Xenopus tropicalis S_100 domain-containing protein (A0A803K4J4)

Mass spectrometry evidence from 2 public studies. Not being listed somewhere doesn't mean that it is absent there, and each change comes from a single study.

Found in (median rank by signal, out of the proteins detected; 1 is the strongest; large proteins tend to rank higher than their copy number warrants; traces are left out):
* toe tip [no. 53 of 2300 (1 study)]
* toe tip with claw [no. 55 of 2100 (1 study)]
* back skin [no. 69 of 2100 (1 study)]

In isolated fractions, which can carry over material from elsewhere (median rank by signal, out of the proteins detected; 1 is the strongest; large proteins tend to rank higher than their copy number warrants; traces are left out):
* skin, stratum corneum [no. 120 of 1200 (1 study)]